APZ42_029277 Chloride intracellular channel exc-4, Daphnia magna [A0A164PSY5]

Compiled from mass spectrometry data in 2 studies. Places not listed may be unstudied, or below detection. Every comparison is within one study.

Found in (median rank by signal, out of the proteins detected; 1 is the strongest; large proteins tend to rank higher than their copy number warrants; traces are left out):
  gut | #390 of 5000 (1 study)
  whole organism | #570 of 2300 (1 study)
  whole body | #880 of 4400 (1 study)